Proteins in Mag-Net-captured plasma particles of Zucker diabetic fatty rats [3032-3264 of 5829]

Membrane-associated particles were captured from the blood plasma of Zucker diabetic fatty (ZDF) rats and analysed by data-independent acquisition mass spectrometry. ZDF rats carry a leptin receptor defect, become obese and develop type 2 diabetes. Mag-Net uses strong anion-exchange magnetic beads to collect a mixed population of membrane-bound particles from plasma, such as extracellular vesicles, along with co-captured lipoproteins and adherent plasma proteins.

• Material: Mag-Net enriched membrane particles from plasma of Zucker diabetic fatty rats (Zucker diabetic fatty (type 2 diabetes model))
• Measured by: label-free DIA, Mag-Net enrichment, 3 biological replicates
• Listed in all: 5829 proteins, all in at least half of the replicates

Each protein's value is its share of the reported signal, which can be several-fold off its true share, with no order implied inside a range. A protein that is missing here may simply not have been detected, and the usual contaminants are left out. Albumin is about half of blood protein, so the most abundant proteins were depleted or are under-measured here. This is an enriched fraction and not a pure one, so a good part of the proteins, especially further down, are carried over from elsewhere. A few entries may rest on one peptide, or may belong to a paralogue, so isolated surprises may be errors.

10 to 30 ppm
AABR07034729.1 (Ig-like domain-containing protein) [A0A0G2K332]; Abcb6 (ATP-binding cassette sub-family B member 6) [O70595]; Abcd1 (ATP-binding cassette sub-family D member 1) [D3ZHR2]; Adk (Adenosine kinase) [Q64640]; Akt1s1 (AKT1 substrate 1) [A0A8I5ZRQ9]; Alg11 (GDP-Man:Man(3)GlcNAc(2)-PP-Dol alpha-1,2-mannosyltransferase) [D3ZCQ2]; Anapc1 (Anaphase promoting complex subunit 1) [A0A8I6A4J8]; Anxa6 (Annexin A6) [P48037]; Apip (Methylthioribulose-1-phosphate dehydratase) [D3ZUI1]; Arhgap28 (Rho GTPase activating protein 28) [F1M332]; Arl3 (ADP-ribosylation factor-like protein 3) [P37996].
Armc8 (Armadillo repeat-containing protein 8) [F1M943]; Ascc1 (Activating signal cointegrator 1 complex subunit 1) [G3V619]; Atp11b (Phospholipid-transporting ATPase) [A0A8I6A6I4]; Atp13a2 (ATPase cation transporting 13A2) [F1MAA4]; Atp6v1d (V-type proton ATPase subunit D) [Q6P503]; Atp6v1h (V-type proton ATPase subunit H) [A0A8I5ZQ24]; B3galt6 (Hexosyltransferase) [D3ZQC1]; Bag5 (BAG family molecular chaperone regulator 5) [Q5QJC9]; Bche (Carboxylic ester hydrolase) [A0A8J8XQI9]; Bnip1 (Vesicle transport protein SEC20) [Q8VHI8]; Bnip3l (BCL2 interacting protein 3 like) [Q4G086].
Borcs6 (BLOC-1-related complex subunit 6) [Q66H43]; Bpifa6 (BPI fold containing family A, member 6) [D3ZKN1]; Bpifb3 (BPI fold-containing family B member 3) [Q05701]; Bst1 (ADP-ribosyl cyclase/cyclic ADP-ribose hydrolase 2) [Q63072]; C19h1orf198 (Similar to RIKEN cDNA 2310022B05) [D3ZY47]; C2cd2 (C2 calcium-dependent domain containing 2) [Q6P691]; Capn7 (Calpain 7) [Q499T5]; Cbr4 (3-oxoacyl-[acyl-carrier-protein] reductase) [Q7TS56]; Cck (Cholecystokinin) [P01355]; Ccny (Cyclin Y) [A0A8I5ZU57]; Cd14 (Monocyte differentiation antigen CD14) [Q63691].
Cd320 (CD320 antigen) [Q5HZW5]; Cd36 (Platelet glycoprotein 4) [Q07969]; Cd37 (Leukocyte antigen CD37) [P31053]; Celf2 (CUGBP Elav-like family member 2) [Q792H5]; Chst15 (Carbohydrate sulfotransferase 15) [Q8CHI9]; Chuk (IkappaB kinase) [A0A8I6ANR6]; Clcn4 (H(+)/Cl(-) exchange transporter 4) [P51794]; Clec14a (C-type lectin domain containing 14A) [Q642B4]; Cnih4 (Cornichon family AMPA receptor auxiliary protein 4) [D3ZTY0]; Comtd1 (Catechol-O-methyltransferase domain containing 1) [D3ZM21]; Csf1r (Macrophage colony-stimulating factor 1 receptor) [Q00495].
Csnk1d (Casein kinase I isoform delta) [Q06486]; Cst6 (Cystatin E/M) [Q8VHC1]; Cstb (Cystatin-B) [P01041]; Ctdspl (protein-serine/threonine phosphatase) [M0R4W4]; Ctu2 (Cytoplasmic tRNA 2-thiolation protein 2) [Q3B7U4]; Cyrib (CYFIP related Rac1 interactor B) [A0A0G2JXI6]; Czib (CXXC motif containing zinc binding protein) [Q498R7]; Dcaf7 (DDB1 and CUL4 associated factor 7) [B2RZ68]; Dcp1a (5'-(N(7)-methylguanosine 5'-triphospho)-[mRNA] hydrolase) [D4AE80]; Dctn5 (Dynactin subunit 5) [A0A8I6A0T5]; Dhcr24 (Delta(24)-sterol reductase) [Q5BQE6].
Dicer1 (Endoribonuclease Dicer) [E9PU15]; Dock5 (Dedicator of cytokinesis 5) [A0A8I5ZK89]; Dpm3 (Dolichol-phosphate mannosyltransferase subunit 3) [D3ZIJ5]; Drg1 (Developmentally regulated GTP binding protein 1) [A0A8J8YRV3]; Eif1ad (Probable RNA-binding protein EIF1AD) [Q5RKI6]; Eif6 (Eukaryotic translation initiation factor 6) [Q3KRD8]; Elavl1 (ELAV-like protein 1) [B5DF91]; Elmod2 (ELMO domain containing 2) [D3ZNV6]; Elp4 (Elongator complex protein 4) [F1M086]; Enpp1 (Ectonucleotide pyrophosphatase/phosphodiesterase family member 1) [Q924C3]; ENSRNOG00000062438 (Importin 11) [A0A8I6APG6].
ENSRNOG00000064836 (RT1 class I, locus T24, gene 1) [A0A0G2KA93]; ENSRNOG00000068221 (Ig-like domain-containing protein) [A0A8J8XVH8]; ENSRNOG00000068268 (Ig-like domain-containing protein) [M0R628]; ENSRNOG00000070810 (Ig-like domain-containing protein) [D3ZMS7]; ENSRNOG00000071026 (Ig-like domain-containing protein) [F1LYU4]; Epdr1 (Mammalian ependymin-related protein 1) [Q5XII0]; Epm2aip1 (EPM2A interacting protein 1) [F1M471]; Erg28 (Ergosterol biosynthesis 28 homolog) [D3ZBN4]; Fam114a1 (Family with sequence similarity 114, member A1) [A0A8I5ZXD6]; Fcgbpl1 (Fc fragment of IgG binding protein-like 1) [F7EZQ4]; Fhip2b (FHF complex subunit HOOK interacting protein 2B) [F7FI79].
Frmd6 (FERM domain-containing protein 6) [Q8VII0]; Fuca1 (Tissue alpha-L-fucosidase) [P17164]; Fxr2 (FMR1 autosomal homolog 2) [A0A8J8YNR6]; Gab2 (GRB2-associated-binding protein 2) [Q9EQH1]; Gal (Galanin peptides) [P10683]; Gale (UDP-glucose 4-epimerase) [P18645]; Gcc1 (GRIP and coiled-coil domain containing 1) [D3ZPA1]; Gcn1 (GCN1 activator of EIF2AK4) [F1LRI5]; Gcsh (Glycine cleavage system H protein, mitochondrial) [Q5I0P2]; Ghr (Growth hormone receptor) [P16310]; Git1 (ARF GTPase-activating protein GIT1) [Q9Z272].
Glce (heparosan-N-sulfate-glucuronate 5-epimerase) [D3ZIK0]; Gmppa (Mannose-1-phosphate guanylyltransferase regulatory subunit alpha) [Q5XIC1]; Gmpr2 (GMP reductase) [Q5FVP6]; Golga4 (Golgin subfamily A member 4) [Q5U4E6]; Gopc (Golgi associated PDZ and coiled-coil motif containing) [A0A8I5ZTW6]; Gpr108 (Protein GPR108) [Q6P6V6]; Gpr15lg (Protein GPR15LG) [D3ZKM3]; Gpsm1 (G-protein-signaling modulator 1) [Q9R080]; Gys1 (Glycogen [starch] synthase, muscle) [A2RRU1]; Hebp2 (Heme binding protein 2) [D3ZHC4]; Hmox2 (Heme oxygenase 2) [P23711].
Homer3 (Homer protein homolog 3) [Q9Z2X5]; Hspa13 (Heat shock 70 kDa protein 13) [O35162]; Hspbp1 (Hsp70-binding protein 1) [Q6IMX7]; Htra1 (Serine protease HTRA1) [Q9QZK5]; Hycc1 (Family with sequence similarity 126, member A) [A0A8I5ZKS4]; Hypk (Huntingtin interacting protein K) [A0A8I6A9K9]; Igtp (Interferon gamma induced GTPase) [A0A8I5ZSB0]; Impact (Protein IMPACT) [Q5GFD9]; Irag2 (Inositol 1,4,5-triphosphate receptor associated 2) [F1LXR9]; Irf3 (Interferon regulatory factor 3) [F7EXX5]; L1cam (Neural cell adhesion molecule L1) [Q05695].
Lactb (Lactamase, beta) [D3ZFJ6]; LOC100294508 (Dyslexia susceptibility 2-like) [F1M4J1]; LOC100360761 (Ig-like domain-containing protein) [D4ACR1]; LOC500180 (Ig-like domain-containing protein) [A0A8I6AAJ5]; Lpl (Lipoprotein lipase) [Q06000]; Lsm6 (LSM6 homolog, U6 small nuclear RNA and mRNA degradation associated) [D3ZG07]; Lxn (Latexin) [Q64361]; Map1a (Microtubule-associated protein 1A) [P34926]; Mapk3 (Mitogen-activated protein kinase 3) [P21708]; Mapkapk5 (non-specific serine/threonine protein kinase) [F1LN87]; Marcks (Myristoylated alanine-rich C-kinase substrate) [P30009].
Marcksl1 (MARCKS-related protein) [Q9EPH2]; Mon1b (Vacuolar fusion protein MON1 homolog) [A0A8I6G3S1]; Mt-co1 (Cytochrome c oxidase subunit 1) [P05503]; Mtx1 (Metaxin 1) [A0A0G2JU49]; Myo18a (Unconventional myosin-XVIIIa) [D3ZFD0]; Nagk (N-acetyl-D-glucosamine kinase) [P81799]; Nbl1 (Neuroblastoma suppressor of tumorigenicity 1) [Q06880]; Ncoa7 (Nuclear receptor coactivator 7) [F1LWN1]; Ndufab1 (Acyl carrier protein) [D3ZF13]; Ndufs6l1 (NADH dehydrogenase (ubiquinone) Fe-S protein 6) [M0RAX2]; Nisch (Nischarin) [Q4G017].
Nlrc5 (NLR family, CARD domain containing 5) [M0R4M1]; Npepl1 (Aminopeptidase-like 1) [D4A3E2]; Nup93 (Nuclear pore complex protein Nup93) [Q66HC5]; Ogt (UDP-N-acetylglucosamine--peptide N-acetylglucosaminyltransferase 110 kDa subunit) [P56558]; Olfml1 (Olfactomedin-like protein 1) [Q66H86]; Osbpl7 (Oxysterol-binding protein) [D4A0G0]; P01883 (Ig delta chain C region); Pam16 (Presequence translocase associated motor 16) [D3ZZV1]; Parm1 (Prostate androgen-regulated mucin-like protein 1 homolog) [Q6P9X9]; Pcdh1 (Protocadherin 1) [A0A0G2K6T9]; Pex14 (Peroxisomal membrane protein PEX14) [Q642G4].
Pfas (phosphoribosylformylglycinamidine synthase) [D4AB17]; Pgam5 (Serine/threonine-protein phosphatase PGAM5, mitochondrial) [Q562B5]; Phkg2 (Phosphorylase b kinase gamma catalytic chain, liver/testis isoform) [P31325]; Pitpnb (Phosphatidylinositol transfer protein beta isoform) [P53812]; Pkn1 (Serine/threonine-protein kinase N1) [Q63433]; Pkn2 (Serine/threonine-protein kinase N2) [O08874]; Ppa1 (inorganic diphosphatase) [F7EPH4]; Prodh (Proline dehydrogenase) [F1MAR6]; Prrc1 (Protein PRRC1) [Q3T1I4]; Ptk7 (Protein tyrosine kinase 7) [A0A8I6ALM9]; R3hdm2 (R3H domain containing 2) [A0A0G2K4E8].
Rab28 (Ras-related protein Rab-28) [P51158]; Rab9a (Ras-related protein Rab-9A) [Q99P75]; Raf1 (RAF proto-oncogene serine/threonine-protein kinase) [P11345]; Ralbp1 (RalA-binding protein 1) [Q62796]; Ralgapa1 (Ral GTPase-activating protein subunit alpha-1) [O55007]; Rbm3 (RNA-binding protein 3) [Q925G0]; Renbp (N-acylglucosamine 2-epimerase) [P51607]; Rgl2 (Ral guanine nucleotide dissociation stimulator-like 2) [A0A0U1RS29]; Rida (2-iminobutanoate/2-iminopropanoate deaminase) [P52759]; Ripk1 (Receptor interacting serine/threonine kinase 1) [D3ZYL0]; Rmc1 (Regulator of MON1-CCZ1) [Q5PPI8].
Rnf123 (E3 ubiquitin-protein ligase RNF123) [D3ZXK7]; Rpa2 (Replication protein A 32 kDa subunit) [Q63528]; Rpl23a (Large ribosomal subunit protein uL23) [P62752]; Rpl36a (Large ribosomal subunit protein eL42) [P83883]; Rps10 (Small ribosomal subunit protein eS10) [P63326]; Rps14 (Small ribosomal subunit protein uS11) [P13471]; Rptor (Regulatory associated protein of MTOR, complex 1) [D3ZDU2]; Rspry1 (Ring finger and SPRY domain containing 1) [A0A0G2K1G4]; Rwdd4 (RWD domain-containing protein 4) [Q569B7]; S100a16 (S100 calcium binding protein A16) [B0BMX3]; Scfd2 (Sec1 family domain containing 2) [Q5U2R9].
Scrib (Scribble planar cell polarity protein) [D3ZWS0]; Sec24b (SEC24 homolog B, COPII coat complex component) [D3ZW15]; Sell (L-selectin) [P30836]; Sema3g (Semaphorin 3G) [F1LNH0]; Sepsecs (O-phosphoseryl-tRNA(Sec) selenium transferase) [B2GV97]; Septin9 (Septin-9) [Q9QZR6]; Serinc3 (Serine incorporator 3) [A0A8I6ADL4]; Shoc2 (Leucine-rich repeat protein SHOC-2) [Q6AYI5]; Slc25a10 (Mitochondrial dicarboxylate carrier) [O89035]; Slc37a4 (Solute carrier family 37 member 4) [A0A0G2JTY3]; Smad2 (Mothers against decapentaplegic homolog 2) [O70436].
Sod1 (Superoxide dismutase [Cu-Zn]) [P07632]; Sppl2b (Signal peptide peptidase-like 2B) [Q5PQL3]; Spr (Sepiapterin reductase) [P18297]; Srrt (Arsenite-resistance protein 2) [A0A8I6AM26]; Srsf2 (Serine/arginine-rich splicing factor 2) [Q6PDU1]; Srsf6 (Serine/arginine-rich splicing factor 6) [G3V6S8]; St8sia2 (Alpha-2,8-sialyltransferase 8B) [Q07977]; Stam (Signal transducing adaptor molecule) [B5DF55]; Surf1 (Surfeit locus protein 1) [Q9QXU2]; Tarbp1 (TAR (HIV-1) RNA binding protein 1) [A0A0G2JYA7]; Tax1bp1 (Tax1-binding protein 1 homolog) [Q66HA4].
Tbc1d7 (TBC1 domain family member 7) [D4AAY4]; Tbc1d8b (TBC1 domain family member 8B) [A0A0G2K9M5]; Tek (receptor protein-tyrosine kinase) [D3ZCD0]; Thbs2 (Thrombospondin 2) [D4A2G6]; Thop1 (Thimet oligopeptidase) [P24155]; Tiprl (TIP41-like protein) [A2VCX1]; Tmed1 (Transmembrane emp24 domain-containing protein 1) [Q5BK85]; Tmem132e (Transmembrane protein 132E) [A0A096MJF9]; Tmem164 (Transmembrane protein 164) [D3ZFX1]; Tmem167b (Protein kish) [D3ZSX4]; Tmem230 (Transmembrane protein 230) [Q5BJP5].
Tmem68 (Transmembrane protein 68) [D3ZF19]; Tmem87a (Transmembrane protein 87A) [A0A8I6GIL4]; Tnfaip8l2 (Tumor necrosis factor alpha-induced protein 8-like protein 2) [Q6AYJ8]; Tor1aip1 (Torsin-1A-interacting protein 1) [Q5PQX1]; Tpd52l2 (Tumor protein D54) [Q6PCT3]; Tradd (Tumor necrosis factor receptor type 1-associated DEATH domain protein) [D3ZZC5]; Trappc2l (Trafficking protein particle complex subunit 2-like protein) [B2RYU6]; Trappc9 (Trafficking protein particle complex subunit 9) [E9PU02]; Trim25 (Tripartite motif-containing 25) [D4A9N5]; Ube2k (E2 ubiquitin-conjugating enzyme) [A0A8I6A356]; Ube4b (Ubiquitin conjugation factor E4) [F1M8V2].
Uckl1 (Uridine-cytidine kinase) [A0A8I5ZVU1]; Usp25 (ubiquitinyl hydrolase 1) [A0A8I5ZPF8]; Usp46 (Ubiquitin carboxyl-terminal hydrolase 46) [F1M625]; Vasn (Vasorin) [D3ZAE6]; Vkorc1 (Vitamin K epoxide reductase complex subunit 1) [Q6TEK4]; Vnn1 (Vanin 1) [Q4KLZ0]; Vps26b (VPS26 retromer complex component B) [B1WBS4]; Vps33a (Vacuolar protein sorting-associated protein 33A) [Q63615]; Vti1a (Vesicle transport through interaction with t-SNAREs homolog 1A) [Q9JI51]; Wdr26 (WD repeat-containing protein 26) [F1LTR1]; Wdr91 (WD repeat-containing protein 91) [B2RYI0].
Zc3h12c (Zinc finger CCCH type containing 12C) [A0A8I5ZQ72]; Zc3h7b (Zinc finger CCCH-type containing 7B) [A0A8I5ZUE7].